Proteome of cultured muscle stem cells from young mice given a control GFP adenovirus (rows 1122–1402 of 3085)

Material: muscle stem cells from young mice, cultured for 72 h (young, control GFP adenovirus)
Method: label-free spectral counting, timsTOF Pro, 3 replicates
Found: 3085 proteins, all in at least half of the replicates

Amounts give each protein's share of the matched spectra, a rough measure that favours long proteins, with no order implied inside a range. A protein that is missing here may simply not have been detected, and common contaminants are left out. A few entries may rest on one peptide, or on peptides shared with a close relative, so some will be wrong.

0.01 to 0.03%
Aacs
Acads
Acat2
Acbd3
Acox1
Acsl3
Actr3
Adh5
Agps
Aifm1
Aip
Aldh7a1
Ankrd17
Arf4
Arfgap1
Arpc1b
Arpc5l
Asl
Atad3a
Atp5mf
Atp5mg
Atp6v1c1
Atxn2
Bag6
Bcas2
Brix1
Btf3l4
Bud31
Capg
Capzb
Casp3
Cd2ap
Cdk1
Cdv3
Chchd3
Chmp4b
Clpx
Cmpk1
Cnn2
Cnot1
Cops6
Copz1
Cpne1
Csnk1a1
Csrp1
Cyc1
Cyria
Cyrib
Ddah2
Ddx20
Dek
Dglucy
Dnajb4
Dnajc10
Dnph1
Dpep1
Drg2
Edf1
Eif4h
Eif6
Elob
Epha2
Erbin
Erp29
Ewsr1
Eya4
Farsb
Fhl1
Fis1
Fkbp9
Galnt2
Gatd3
Gdi1
Gigyf2
Glo1
Gmfb
Gnl3
Gorasp2
Gosr2
Grcc10
Gtf2e2
Gtpbp4
Gys1
H1-4
H2-D1
Hagh
Hat1
Hdac2
Hexim1
Hibadh
Hmbs
Hnrnph2
Hnrnpul2
Hook3
Hsbp1
Hspb7
Hypk
Il1rap
Ilkap
Klhl40
Lama1
Letm1
Lig3
Lman2
Lnpep
Lrrc40
Lsm8
Macroh2a1
Magoh/Magohb
Man2a1
Maoa
Map2k3
Map2k4
Mcfd2
Mlec
Mmut
Mob1b/Mob1a
Mphosph10
Mrpl1
Mrps27
Mrps35
Mta2
Mtrex
Naa25
Ncbp1
Ndrg1
Ndufa9
Ndufab1
Nfkb2
Nploc4
Nudt2
Nudt5
Nup62
Nup98
Obscn
Ociad1
Osbp
Otud4
Otud6b
Pak1
Parp3
Parva
Pbxip1
Pck2
Pdhx
Peg3
Pelo
Pgrmc1
Pigs
Pitpna
Pitpnb
Pkig
Plod1
Plxna1
Plxnb2
Pmpcb
Polr2b
Ppa2
Ppm1g
Ppp2r1b
Ppp3ca
Ppp3r1
Prkar1a
Prkar2a
Prkar2b
Prpf31
Prpsap2
Prune1
Psma4
Psmb5
Psmd8
Psme2
Psme4
Ptbp2
Ptges3
Ptgr1
Ptpa
Purb
Rab18
Rab2a
Rab3gap1
Rab3gap2
Rabgap1
Raly
Ranbp1
Rbm15
Rbm17
Rbm25
Rbm8a
Rbx1
Rcc2
Rdh5
RO60
Rock2
Rpa1
Rpf2
Rpl26
Rpl29
Rpl30
Rpl31
Rpl35a
Rpp30
Rprd1b
Rps25
Rrm2
Rrp8
Rrp9
Rtn2
Runx1
Ryr1
Samd4a
Samhd1
Sar1a
Sarnp
Sart3
Sccpdh
Scfd1
Scpep1
Sdhaf2
Sec23ip
Setd3
Sf3b5
Skp1
Slain2
Slc7a5
Slk
Sltm
Smap
Smarca5
Smchd1
Snrpa1
Snrpd2
Snx4
Spag7
Spag9
Spart
Spg21
Spr
Sqstm1
Srpra
Stbd1
Stx12
Sucla2
Sun2
Sympk
Syne1
Taok1
Tbc1d15
Tbca
Tbcd
Tbl1x
Thoc2
Tmc5
Tmod1
Tmod3
Tmx3
Tor1aip1
Trmt112
U2af1
Uba3
Uba6
Ube2v2
Ube4b
Ubl4a
Ubp1
Ubxn1
Ugp2
Uqcr10
Uqcrb
Usp10
Usp19
Vdac3
Vps4b
Wdr3
Wfs1
Xpo5
Yars2
Zbtb20
Zc3h15
Zpr1
Zw10